## Zinc transporter 1a isoform X1 (slc30a1a) in Danio rerio

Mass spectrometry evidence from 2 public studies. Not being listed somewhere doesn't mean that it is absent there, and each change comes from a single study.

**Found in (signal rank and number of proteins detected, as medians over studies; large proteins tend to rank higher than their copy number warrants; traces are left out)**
• gastrointestinal tract [rank 1000 of 1700 (1 study)]
• PAC2 cells [rank 4200 of 6400 (1 study)]

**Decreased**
• day 28 (late stationary phase) vs day 4 (early exponential phase) — zebrafish PAC2 embryonic cell line cultured cells — 2.5-fold (n=3)